**NF-kappa-B inhibitor-interacting Ras-like protein 2 (Nkiras2), Rattus norvegicus**

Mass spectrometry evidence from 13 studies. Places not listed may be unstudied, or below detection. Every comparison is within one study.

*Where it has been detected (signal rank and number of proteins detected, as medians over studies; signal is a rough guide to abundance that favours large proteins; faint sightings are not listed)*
INS-1 cells — no. 3000 of 5000 (1 study)
heart — no. 3900 of 6500 (2 studies, 3400 to 4400)
kidney tubules — no. 3800 of 5900 (1 study)
kidney — no. 4300 of 7600 (2 studies, 4100 to 4500)
bone marrow mesenchymal stromal cells — no. 4300 of 7300 (1 study)
NR8383 cells — no. 3900 of 6000 (1 study)
neurointermediate lobe of pituitary — no. 4400 of 7400 (2 studies, 4000 to 4800)
spinal cord — no. 4400 of 6900 (2 studies)
INS-1E cells — no. 5400 of 10000 (1 study)

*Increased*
3 days of differentiation vs undifferentiated myoblasts — membrane-enriched fraction of rat L6 myoblast cell line differentiated into myotubes — 1.4× (n=3)
7-day myotubes vs undifferentiated myoblasts — membrane-enriched fraction of rat L6 myoblast cell line differentiated into myotubes — 1.6× (n=3)